Proteome of human post-mortem sensorimotor cortex from donors with and without Alzheimer's disease (rows 1–402 of 3218)

Sensorimotor cortex was collected post mortem from donors with and without Alzheimer's disease who carried either the common TREM2 allele or the R47H or R62H risk variants. TREM2 is a receptor on microglia that helps these cells respond to β-amyloid deposits. Frozen tissue was washed free of embedding medium, extracted in urea and digested. The peptides were then measured by label-free data-independent mass spectrometry.

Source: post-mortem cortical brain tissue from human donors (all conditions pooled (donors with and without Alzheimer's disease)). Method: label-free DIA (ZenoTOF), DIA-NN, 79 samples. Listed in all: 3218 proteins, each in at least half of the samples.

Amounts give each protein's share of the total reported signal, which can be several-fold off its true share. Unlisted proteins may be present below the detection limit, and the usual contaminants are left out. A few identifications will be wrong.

MBP (Myelin basic protein): 4.9%; TUBA1C (Tubulin alpha-1C chain): 3.2%; HBB (Hemoglobin subunit beta): 2.9%; TUBB2A (Tubulin beta-2A chain): 2.8%; HBA1 (Hemoglobin subunit alpha): 2.4%; TUBB4A (Tubulin beta-4A chain): 2%; GAPDH (Glyceraldehyde-3-phosphate dehydrogenase): 1.7%; ACTG1 (Actin, cytoplasmic 2): 1.7%; H2BC12L (Histone H2B type F-S): 1.3%; CKB (Creatine kinase B-type): 1.3%; YWHAE (14-3-3 protein epsilon): 1.2%; NEFL (Neurofilament light polypeptide): 1.1%; H4C1 (Histone H4): 1.1%; CNP (2',3'-cyclic-nucleotide 3'-phosphodiesterase): 0.97%; H2AZ1 (Histone H2A.Z): 0.96%; ATP5F1A (ATP synthase F(1) complex subunit alpha, mitochondrial): 0.78%; H3-7 (Histone H3-7): 0.75%; ATP5F1B (ATP synthase F(1) complex subunit beta, mitochondrial): 0.75%; TUBA4A (Tubulin alpha-4A chain): 0.69%; YWHAG (14-3-3 protein gamma): 0.69%; NEFM (Neurofilament medium polypeptide): 0.6%; PLP1 (Myelin proteolipid protein): 0.59%; GNAO1 (Guanine nucleotide-binding protein G(o) subunit alpha): 0.57%; GNB1 (Guanine nucleotide-binding protein G(I)/G(S)/G(T) subunit beta-1): 0.56%; STXBP1 (Syntaxin-binding protein 1): 0.56%; ALDOA (Fructose-bisphosphate aldolase A): 0.55%.
PKM (Pyruvate kinase PKM): 0.52%; DPYSL2 (Dihydropyrimidinase-related protein 2): 0.5%; UCHL1 (Ubiquitin carboxyl-terminal hydrolase isozyme L1): 0.47%; TUBB3 (Tubulin beta-3 chain): 0.47%; GFAP (Glial fibrillary acidic protein): 0.47%; MDH2 (Malate dehydrogenase, mitochondrial): 0.43%; MDH1 (Malate dehydrogenase, cytoplasmic): 0.4%; LDHB (L-lactate dehydrogenase B chain): 0.4%; TUBB4B (Tubulin beta-4B chain): 0.4%; CFL1 (Cofilin-1): 0.38%; INA (Alpha-internexin): 0.38%; CALM1 (Calmodulin-1): 0.37%; HSP90AA1 (Heat shock protein HSP 90-alpha): 0.37%; PPIA (Peptidyl-prolyl cis-trans isomerase A): 0.36%; TUBB (Tubulin beta chain): 0.36%; VIM (Vimentin): 0.35%; EEF1A2 (Elongation factor 1-alpha 2): 0.33%; SYN1 (Synapsin-1): 0.33%; YWHAZ (14-3-3 protein zeta/delta): 0.32%; COX5B (Cytochrome c oxidase subunit 5B, mitochondrial): 0.32%; ALDOC (Fructose-bisphosphate aldolase C): 0.31%; TPPP (Tubulin polymerization-promoting protein): 0.3%; ATP1A3 (Sodium/potassium-transporting ATPase subunit alpha-3): 0.28%; GDI1 (Rab GDP dissociation inhibitor alpha): 0.28%; H2AC20 (Histone H2A type 2-C): 0.28%; HSPA8 (Heat shock cognate 71 kDa protein): 0.27%.
CAMK2A (Calcium/calmodulin-dependent protein kinase type II subunit alpha): 0.27%; CRYAB (Alpha-crystallin B chain): 0.27%; ENO1 (Alpha-enolase): 0.27%; CKMT1A (Creatine kinase U-type, mitochondrial): 0.27%; ATP5PO (ATP synthase peripheral stalk subunit OSCP, mitochondrial): 0.26%; ATP1B1 (Sodium/potassium-transporting ATPase subunit beta-1): 0.26%; VSNL1 (Visinin-like protein 1): 0.24%; GLUD1 (Glutamate dehydrogenase 1, mitochondrial): 0.24%; NEFH (Neurofilament heavy polypeptide): 0.22%; ATP5F1C (ATP synthase F(1) complex subunit gamma, mitochondrial): 0.21%; S100B (Protein S100-B): 0.21%; PRDX2 (Peroxiredoxin-2): 0.2%; GOT2 (Aspartate aminotransferase, mitochondrial): 0.2%; DNM1 (Dynamin-1): 0.2%; PRDX1 (Peroxiredoxin-1): 0.2%; GPI (Glucose-6-phosphate isomerase): 0.2%; HSPE1 (10 kDa heat shock protein, mitochondrial): 0.2%; QDPR (Dihydropteridine reductase): 0.19%; COX5A (Cytochrome c oxidase subunit 5A, mitochondrial): 0.19%; H3-3A (Histone H3.3): 0.19%, seen in 71 of 79; PRDX3 (Thioredoxin-dependent peroxide reductase, mitochondrial): 0.18%; COX4I1 (Cytochrome c oxidase subunit 4 isoform 1, mitochondrial): 0.18%; COX7A2 (Cytochrome c oxidase subunit 7A2, mitochondrial): 0.18%; MAP1B (Microtubule-associated protein 1B): 0.18%; LDHA (L-lactate dehydrogenase A chain): 0.18%; TUBAL3 (Tubulin alpha chain-like 3): 0.18%.
SPTAN1 (Spectrin alpha chain, non-erythrocytic 1): 0.17%; H1-4 (Histone H1.4): 0.17%; NSF (Vesicle-fusing ATPase): 0.17%; PGAM1 (Phosphoglycerate mutase 1): 0.16%; H2BC20P (Putative histone H2B type 2-C): 0.16%; PRDX5 (Peroxiredoxin-5, mitochondrial): 0.16%; PEBP1 (Phosphatidylethanolamine-binding protein 1): 0.16%; HNRNPA2B1 (Heterogeneous nuclear ribonucleoproteins A2/B1): 0.16%; VCAN (Versican core protein): 0.16%; FH (Fumarate hydratase, mitochondrial): 0.16%; HSPD1 (60 kDa heat shock protein, mitochondrial): 0.16%; EPRS1 (Bifunctional glutamate/proline--tRNA ligase): 0.15%; HSP90AB1 (Heat shock protein HSP 90-beta): 0.15%; MAPK3 (Mitogen-activated protein kinase 3): 0.15%; CS (Citrate synthase, mitochondrial): 0.15%; ANXA6 (Annexin A6): 0.15%; ATP6V1A (V-type proton ATPase catalytic subunit A): 0.15%; ACO2 (Aconitate hydratase, mitochondrial): 0.15%; ATP6V1E1 (V-type proton ATPase subunit E 1): 0.15%; SYN2 (Synapsin-2): 0.14%; H3C1 (Histone H3.1): 0.14%; SLC25A5 (ADP/ATP translocase 2): 0.14%; ATP5MG (ATP synthase F(0) complex subunit g, mitochondrial): 0.14%; ATP5PD (ATP synthase peripheral stalk subunit d, mitochondrial): 0.14%; CLTC (Clathrin heavy chain 1): 0.14%; HK1 (Hexokinase-1): 0.14%.
COX6C (Cytochrome c oxidase subunit 6C): 0.14%; CAMK2B (Calcium/calmodulin-dependent protein kinase type II subunit beta): 0.13%; ATP6V1B2 (V-type proton ATPase subunit B, brain isoform): 0.13%; PGK1 (Phosphoglycerate kinase 1): 0.13%; CYCS (Cytochrome c): 0.13%; ALDH4A1 (Delta-1-pyrroline-5-carboxylate dehydrogenase, mitochondrial): 0.13%; NDUFS1 (NADH-ubiquinone oxidoreductase 75 kDa subunit, mitochondrial): 0.13%; ENO2 (Gamma-enolase): 0.13%; ATP1A1 (Sodium/potassium-transporting ATPase subunit alpha-1): 0.13%; SNAP25 (Synaptosomal-associated protein 25): 0.13%; SPTBN1 (Spectrin beta chain, non-erythrocytic 1): 0.13%; MAPT (Microtubule-associated protein tau): 0.12%; HAPLN2 (Hyaluronan and proteoglycan link protein 2): 0.12%; STX1B (Syntaxin-1B): 0.12%; NME1 (Nucleoside diphosphate kinase A): 0.12%; CD47 (Leukocyte surface antigen CD47): 0.12%; MIF (Macrophage migration inhibitory factor): 0.11%; EPB41L3 (Band 4.1-like protein 3): 0.11%; TUFM (Elongation factor Tu, mitochondrial): 0.11%; CNTN1 (Contactin-1): 0.11%; ATP5ME (ATP synthase F(0) complex subunit e, mitochondrial): 0.11%; NDUFV2 (NADH dehydrogenase [ubiquinone] flavoprotein 2, mitochondrial): 0.11%; SH3GL2 (Endophilin-A1): 0.11%; PDHB (Pyruvate dehydrogenase E1 component subunit beta, mitochondrial): 0.11%; DYNC1H1 (Cytoplasmic dynein 1 heavy chain 1): 0.11%; NDUFA5 (NADH dehydrogenase [ubiquinone] 1 alpha subcomplex subunit 5): 0.11%.
H2AX (Histone H2AX): 0.11%; GNB2 (Guanine nucleotide-binding protein G(I)/G(S)/G(T) subunit beta-2): 0.11%; TKT (Transketolase): 0.11%; PHB1 (Prohibitin 1): 0.11%; ATP5F1D (ATP synthase F(1) complex subunit delta, mitochondrial): 0.1%; UQCRC1 (Cytochrome b-c1 complex subunit 1, mitochondrial): 0.1%; SNCA (Alpha-synuclein): 0.1%; CA2 (Carbonic anhydrase 2): 0.1%; MOG (Myelin-oligodendrocyte glycoprotein): 0.1%; NAPB (Beta-soluble NSF attachment protein): 0.099%; NDUFA4 (Cytochrome c oxidase subunit NDUFA4): 0.098%; SEPTIN7 (Septin-7): 0.098%; HSPA9 (Stress-70 protein, mitochondrial): 0.098%; EEF1A1 (Elongation factor 1-alpha 1): 0.097%; YWHAB (14-3-3 protein beta/alpha): 0.097%; ATP6V1G2 (V-type proton ATPase subunit G 2): 0.095%; BASP1 (Brain acid soluble protein 1): 0.094%; BIN1 (Myc box-dependent-interacting protein 1): 0.093%; ADD1 (Alpha-adducin): 0.092%; SNCB (Beta-synuclein): 0.092%; GLUL (Glutamine synthetase): 0.091%; AP2M1 (AP-2 complex subunit mu): 0.091%; PHB2 (Prohibitin-2): 0.091%; IDH2 (Isocitrate dehydrogenase [NADP], mitochondrial): 0.09%; NDRG2 (Protein NDRG2): 0.09%; PDHA1 (Pyruvate dehydrogenase E1 component subunit alpha, somatic form, mitochondrial): 0.09%.
ATP5F1E (ATP synthase F(1) complex subunit epsilon, mitochondrial): 0.087%; OXCT1 (Succinyl-CoA:3-ketoacid coenzyme A transferase 1, mitochondrial): 0.087%; UQCRC2 (Cytochrome b-c1 complex subunit 2, mitochondrial): 0.087%; APP (Amyloid-beta precursor protein): 0.086%, seen in 78 of 79; THY1 (Thy-1 membrane glycoprotein): 0.086%; SIRT2 (NAD-dependent protein deacetylase sirtuin-2): 0.086%; NDUFS3 (NADH dehydrogenase [ubiquinone] iron-sulfur protein 3, mitochondrial): 0.086%; NCAM1 (Neural cell adhesion molecule 1): 0.085%; DLD (Dihydrolipoyl dehydrogenase, mitochondrial): 0.085%; CORO2B (Coronin-2B): 0.085%; AP2S1 (AP-2 complex subunit sigma): 0.084%; DLST (Dihydrolipoyllysine-residue succinyltransferase component of 2-oxoglutarate dehydrogenase complex, mitochondrial): 0.083%; TNR (Tenascin-R): 0.083%; PMP2 (Myelin P2 protein): 0.083%; FSCN1 (Fascin): 0.081%; UQCRB (Cytochrome b-c1 complex subunit 7): 0.08%; AMPH (Amphiphysin): 0.08%; UBE2N (Ubiquitin-conjugating enzyme E2 N): 0.079%; CBR1 (Carbonyl reductase [NADPH] 1): 0.079%; HSPB1 (Heat shock protein beta-1): 0.077%; UQCRFS1 (Cytochrome b-c1 complex subunit Rieske, mitochondrial): 0.076%; SOD2 (Superoxide dismutase [Mn], mitochondrial): 0.076%; DSTN (Destrin): 0.076%; CTSD (Cathepsin D): 0.076%; LANCL1 (Glutathione S-transferase LANCL1): 0.075%; MTARC2 (Mitochondrial amidoxime reducing component 2): 0.075%, seen in 78 of 79.
HSPA1A (Heat shock 70 kDa protein 1A): 0.074%; PYGB (Glycogen phosphorylase, brain form): 0.074%; HSPA12A (Heat shock 70 kDa protein 12A): 0.074%; SFXN1 (Sideroflexin-1): 0.073%; PFKP (ATP-dependent 6-phosphofructokinase, platelet type): 0.073%; GOT1 (Aspartate aminotransferase, cytoplasmic): 0.072%; NDUFS8 (NADH dehydrogenase [ubiquinone] iron-sulfur protein 8, mitochondrial): 0.072%; TUBB6 (Tubulin beta-6 chain): 0.071%; DPYSL3 (Dihydropyrimidinase-related protein 3): 0.071%; HBD (Hemoglobin subunit delta): 0.071%; SEPTIN11 (Septin-11): 0.071%; CSRP1 (Cysteine and glycine-rich protein 1): 0.071%; IGHG1 (Immunoglobulin heavy constant gamma 1): 0.07%; PPP3CA (Protein phosphatase 3 catalytic subunit alpha): 0.07%; AK1 (Adenylate kinase isoenzyme 1): 0.07%; PFKM (ATP-dependent 6-phosphofructokinase, muscle type): 0.069%; RAC1 (Ras-related C3 botulinum toxin substrate 1): 0.069%; CRYM (Ketimine reductase mu-crystallin): 0.069%; ALDH2 (Aldehyde dehydrogenase, mitochondrial): 0.069%; PPP2R1A (Serine/threonine-protein phosphatase 2A 65 kDa regulatory subunit A alpha isoform): 0.068%; YWHAH (14-3-3 protein eta): 0.068%; HINT1 (Adenosine 5'-monophosphoramidase HINT1): 0.067%; MAP2 (Microtubule-associated protein 2): 0.067%; GTPBP1 (GTP-binding protein 1): 0.067%, seen in 78 of 79; PURA (Transcriptional activator protein Pur-alpha): 0.067%; GLS (Glutaminase kidney isoform, mitochondrial): 0.066%.
CYRIB (CYFIP-related Rac1 interactor B): 0.066%; IDH3A (Isocitrate dehydrogenase [NAD] subunit alpha, mitochondrial): 0.066%; ANK2 (Ankyrin-2): 0.065%; CCT6A (T-complex protein 1 subunit zeta): 0.065%; PARK7 (Parkinson disease protein 7): 0.065%; PEA15 (Astrocytic phosphoprotein PEA-15): 0.065%; NDUFA6 (NADH dehydrogenase [ubiquinone] 1 alpha subcomplex subunit 6): 0.064%; ATP5PF (ATP synthase peripheral stalk subunit F6, mitochondrial): 0.064%; OPA1 (Dynamin-like GTPase OPA1, mitochondrial): 0.063%; NDUFV1 (NADH dehydrogenase [ubiquinone] flavoprotein 1, mitochondrial): 0.063%; SLC25A6 (ADP/ATP translocase 3): 0.063%; SUCLA2 (Succinate--CoA ligase [ADP-forming] subunit beta, mitochondrial): 0.063%; SNAP91 (Clathrin coat assembly protein AP180): 0.063%; IDH3G (Isocitrate dehydrogenase [NAD] subunit gamma, mitochondrial): 0.063%; ALDH5A1 (Succinate-semialdehyde dehydrogenase, mitochondrial): 0.062%; CRYZ (Quinone oxidoreductase): 0.062%; NIPSNAP1 (Protein NipSnap homolog 1): 0.062%; VDAC1 (Non-selective voltage-gated ion channel VDAC1): 0.062%; NPEPPS (Puromycin-sensitive aminopeptidase): 0.062%; SEPTIN3 (Neuronal-specific septin-3): 0.061%; TAGLN3 (Transgelin-3): 0.061%; SEPTIN8 (Septin-8): 0.061%; PHYHIPL (Phytanoyl-CoA hydroxylase-interacting protein-like): 0.061%; H1-0 (Histone H1.0): 0.061%; PIN1 (Peptidyl-prolyl cis-trans isomerase NIMA-interacting 1): 0.061%; NIPSNAP2 (Protein NipSnap homolog 2): 0.06%.
SDHB (Succinate dehydrogenase [ubiquinone] iron-sulfur subunit, mitochondrial): 0.06%; LARP1 (La-related protein 1): 0.06%; SYT1 (Synaptotagmin-1): 0.059%; CISD1 (CDGSH iron-sulfur domain-containing protein 1): 0.059%; PRDX6 (Peroxiredoxin-6): 0.059%; NDUFA13 (NADH dehydrogenase [ubiquinone] 1 alpha subcomplex subunit 13): 0.059%; NFASC (Neurofascin): 0.059%; SRCIN1 (SRC kinase signaling inhibitor 1): 0.059%; ANXA5 (Annexin A5): 0.058%; AP2A1 (AP-2 complex subunit alpha-1): 0.058%; HPCAL1 (Hippocalcin-like protein 1): 0.058%; ECHS1 (Enoyl-CoA hydratase, mitochondrial): 0.058%; HNRNPA1 (Heterogeneous nuclear ribonucleoprotein A1): 0.057%; ATP6V0D1 (V-type proton ATPase subunit d 1): 0.057%; ATP5MF (ATP synthase F(0) complex subunit f, mitochondrial): 0.057%; UBA1 (Ubiquitin-like modifier-activating enzyme 1): 0.057%; RAB1A (Ras-related protein Rab-1A): 0.057%; ATP6V1H (V-type proton ATPase subunit H): 0.057%; SUCLG1 (Succinate--CoA ligase [ADP/GDP-forming] subunit alpha, mitochondrial): 0.057%; ACOT7 (Cytosolic acyl coenzyme A thioester hydrolase): 0.057%; MAG (Myelin-associated glycoprotein): 0.057%; CRMP1 (Dihydropyrimidinase-related protein 1): 0.056%; ACTN1 (Alpha-actinin-1): 0.056%; MAP1A (Microtubule-associated protein 1A): 0.056%; PHGDH (D-3-phosphoglycerate dehydrogenase): 0.056%; SLC25A4 (ADP/ATP translocase 1): 0.056%.
PTPRZ1 (Receptor-type tyrosine-protein phosphatase zeta): 0.056%; PLEC (Plectin): 0.056%; PACSIN1 (Protein kinase C and casein kinase substrate in neurons protein 1): 0.056%; MAPK1 (Mitogen-activated protein kinase 1): 0.056%; SEPTIN5 (Septin-5): 0.056%; ACOT13 (Acyl-coenzyme A thioesterase 13): 0.055%; BCAN (Brevican core protein): 0.055%; CAMK2G (Calcium/calmodulin-dependent protein kinase type II subunit gamma): 0.055%; NDUFA9 (NADH dehydrogenase [ubiquinone] 1 alpha subcomplex subunit 9, mitochondrial): 0.055%; HNRNPC (Heterogeneous nuclear ribonucleoproteins C1/C2): 0.054%; S100A1 (Protein S100-A1): 0.054%; SCRN1 (Secernin-1): 0.054%; TPM4 (Tropomyosin alpha-4 chain): 0.053%; COX7C (Cytochrome c oxidase subunit 7C, mitochondrial): 0.053%; GDI2 (Rab GDP dissociation inhibitor beta): 0.053%; SERPINA1 (Alpha-1-antitrypsin): 0.053%; HNRNPD (Heterogeneous nuclear ribonucleoprotein D0): 0.053%; HADHA (Trifunctional enzyme subunit alpha, mitochondrial): 0.053%; IDH3B (Isocitrate dehydrogenase [NAD] subunit beta, mitochondrial): 0.053%; AP2B1 (AP-2 complex subunit beta): 0.053%; ARF1 (ADP-ribosylation factor 1): 0.052%; ACAT1 (Acetyl-CoA acetyltransferase, mitochondrial): 0.052%; NDUFS5 (NADH dehydrogenase [ubiquinone] iron-sulfur protein 5): 0.052%; ALDH6A1 (Methylmalonate-semialdehyde/malonate-semialdehyde dehydrogenase [acylating], mitochondrial): 0.052%; GATD3 (Glutamine amidotransferase-like class 1 domain-containing protein 3, mitochondrial): 0.052%; IGSF8 (Immunoglobulin superfamily member 8): 0.051%.
PDXK (Pyridoxal kinase): 0.051%; RAB3A (Ras-related protein Rab-3A): 0.051%; AP3B2 (AP-3 complex subunit beta-2): 0.051%; SDHA (Succinate dehydrogenase [ubiquinone] flavoprotein subunit, mitochondrial): 0.05%; NDUFS4 (NADH dehydrogenase [ubiquinone] iron-sulfur protein 4, mitochondrial): 0.05%; DCTN2 (Dynactin subunit 2): 0.05%; RPL18 (Large ribosomal subunit protein eL18): 0.05%; TMOD2 (Tropomodulin-2): 0.05%; GSN (Gelsolin): 0.049%; NDUFB4 (NADH dehydrogenase [ubiquinone] 1 beta subcomplex subunit 4): 0.049%; HSPA5 (Endoplasmic reticulum chaperone BiP): 0.049%; ATP5PB (ATP synthase peripheral stalk subunit b, mitochondrial): 0.049%; SEPTIN2 (Septin-2): 0.048%; NDUFS2 (NADH dehydrogenase [ubiquinone] iron-sulfur protein 2, mitochondrial): 0.048%; PFN1 (Profilin-1): 0.048%; PFN2 (Profilin-2): 0.048%; TPD52L2 (Tumor protein D54): 0.048%; HNRNPK (Heterogeneous nuclear ribonucleoprotein K): 0.047%; PCSK1N (ProSAAS): 0.047%; NCAN (Neurocan core protein): 0.047%; WDR1 (WD repeat-containing protein 1): 0.047%; ADD2 (Beta-adducin): 0.047%; NDUFB9 (NADH dehydrogenase [ubiquinone] 1 beta subcomplex subunit 9): 0.047%; HSP90B1 (Endoplasmin): 0.047%; EIF4A2 (Eukaryotic initiation factor 4A-II): 0.047%; CLU (Clusterin): 0.047%.
KRAS (GTPase KRas): 0.046%; ATP6V1F (V-type proton ATPase subunit F): 0.046%; COPG2 (Coatomer subunit gamma-2): 0.046%, seen in 60 of 79; PDK3 ([Pyruvate dehydrogenase (acetyl-transferring)] kinase isozyme 3, mitochondrial): 0.046%; RPS21 (Small ribosomal subunit protein eS21): 0.046%; ETFA (Electron transfer flavoprotein subunit alpha, mitochondrial): 0.045%; TPI1 (Triosephosphate isomerase): 0.045%; CCT2 (T-complex protein 1 subunit beta): 0.045%; NDUFA2 (NADH dehydrogenase [ubiquinone] 1 alpha subcomplex subunit 2): 0.045%; NDUFS7 (NADH dehydrogenase [ubiquinone] iron-sulfur protein 7, mitochondrial): 0.045%; EPB41L1 (Band 4.1-like protein 1): 0.044%; ABAT (4-aminobutyrate aminotransferase, mitochondrial): 0.044%; NAPA (Alpha-soluble NSF attachment protein): 0.044%; NCDN (Neurochondrin): 0.044%; PHYHIP (Phytanoyl-CoA hydroxylase-interacting protein): 0.043%; GMFB (Glia maturation factor beta): 0.043%; GAP43 (Neuromodulin): 0.043%; RAB10 (Ras-related protein Rab-10): 0.043%; GNAI2 (Guanine nucleotide-binding protein G(i) subunit alpha-2): 0.042%; HNRNPU (Heterogeneous nuclear ribonucleoprotein U): 0.042%; MSN (Moesin): 0.042%; ATP6V1D (V-type proton ATPase subunit D): 0.042%; RAP1A (Ras-related protein Rap-1A): 0.042%; NDUFA10 (NADH dehydrogenase [ubiquinone] 1 alpha subcomplex subunit 10, mitochondrial): 0.042%; CCT8 (T-complex protein 1 subunit theta): 0.042%; NRGN (Neurogranin): 0.042%.
RAN (GTP-binding nuclear protein Ran): 0.041%; STIP1 (Stress-induced-phosphoprotein 1): 0.041%; VCP (Transitional endoplasmic reticulum ATPase): 0.041%; CCT3 (T-complex protein 1 subunit gamma): 0.041%; ALB (Albumin): 0.041%; HADHB (Trifunctional enzyme subunit beta, mitochondrial): 0.041%; ACAA2 (3-ketoacyl-CoA thiolase, mitochondrial): 0.041%; SUPT5H (Transcription elongation factor SPT5): 0.04%, seen in 60 of 79; DLAT (Dihydrolipoyllysine-residue acetyltransferase component of pyruvate dehydrogenase complex, mitochondrial): 0.04%; PRKCA (Protein kinase C alpha type): 0.04%; UQCRQ (Cytochrome b-c1 complex subunit 8): 0.04%; ARPC5L (Actin-related protein 2/3 complex subunit 5-like protein): 0.04%; LGI1 (Leucine-rich glioma-inactivated protein 1): 0.04%; RALA (Ras-related protein Ral-A): 0.04%; VDAC2 (Non-selective voltage-gated ion channel VDAC2): 0.04%; MAP1LC3A (Microtubule-associated protein 1 light chain 3 alpha): 0.04%; CAP1 (Adenylyl cyclase-associated protein 1): 0.04%; SKP1 (S-phase kinase-associated protein 1): 0.039%; PTPA (Serine/threonine-protein phosphatase 2A activator): 0.039%; NDUFS6 (NADH dehydrogenase [ubiquinone] iron-sulfur protein 6, mitochondrial): 0.039%; ATP6V0A1 (V-type proton ATPase 116 kDa subunit a 1): 0.039%; EHD3 (EH domain-containing protein 3): 0.039%; RAB6A (Ras-related protein Rab-6A): 0.039%; CTNNA2 (Catenin alpha-2): 0.039%; GPD2 (Glycerol-3-phosphate dehydrogenase, mitochondrial): 0.039%; KARS1 (Lysine--tRNA ligase): 0.039%.
CALR (Calreticulin): 0.039%; AHCYL1 (S-adenosylhomocysteine hydrolase-like protein 1): 0.039%; CNDP2 (Cytosolic non-specific dipeptidase): 0.039%; PDIA3 (Protein disulfide-isomerase A3): 0.039%; ACTR1B (Beta-centractin): 0.039%; PALM (Paralemmin-1): 0.039%; TPP1 (Tripeptidyl-peptidase 1): 0.038%; NDUFA12 (NADH dehydrogenase [ubiquinone] 1 alpha subcomplex subunit 12): 0.038%; RPL12 (Large ribosomal subunit protein uL11): 0.038%; UBXN6 (UBX domain-containing protein 6): 0.038%; PCLO (Protein piccolo): 0.038%, seen in 78 of 79; HNRNPH1 (Heterogeneous nuclear ribonucleoprotein H): 0.038%; TCP1 (T-complex protein 1 subunit alpha): 0.038%; NDUFA7 (NADH dehydrogenase [ubiquinone] 1 alpha subcomplex subunit 7): 0.038%; EIF5A (Eukaryotic translation initiation factor 5A-1): 0.038%; MAPRE3 (Microtubule-associated protein RP/EB family member 3): 0.037%; TALDO1 (Transaldolase): 0.037%; SEPTIN9 (Septin-9): 0.037%; USP5 (Ubiquitin carboxyl-terminal hydrolase 5): 0.037%; SYP (Synaptophysin): 0.037%; DDAH1 (N(G),N(G)-dimethylarginine dimethylaminohydrolase 1): 0.037%; NDUFB10 (NADH dehydrogenase [ubiquinone] 1 beta subcomplex subunit 10): 0.036%; PRKAR2B (cAMP-dependent protein kinase type II-beta regulatory subunit): 0.036%; KBTBD11 (Kelch repeat and BTB domain-containing protein 11): 0.036%; COX6A1 (Cytochrome c oxidase subunit 6A1, mitochondrial): 0.036%; AIFM1 (Apoptosis-inducing factor 1, mitochondrial): 0.036%.
ANXA11 (Annexin A11): 0.036%; GNAQ (Guanine nucleotide-binding protein G(q) subunit alpha): 0.036%; NPM1 (Nucleophosmin): 0.036%; FABP3 (Fatty acid-binding protein, heart): 0.036%; IMMT (MICOS complex subunit MIC60): 0.036%; UGP2 (UTP--glucose-1-phosphate uridylyltransferase): 0.036%; TUBA8 (Tubulin alpha-8 chain): 0.036%; NPTN (Neuroplastin): 0.036%; TLN1 (Talin-1): 0.036%; PSMA3 (Proteasome subunit alpha type-3): 0.036%; TRA2B (Transformer-2 protein homolog beta): 0.036%; AUH (Methylglutaconyl-CoA hydratase, mitochondrial): 0.036%.

Myelin basic protein heads the list, and PLP1 and CNP also rank highly, consistent with the heavily myelinated sensorimotor cortex. Neuronal cytoskeletal and synaptic proteins (neurofilaments, alpha-internexin, STXBP1, SYN1, ATP1A3) are prominent, together with mitochondrial ATP synthase and glycolytic enzymes. Hemoglobin near the top is consistent with residual blood in the tissue.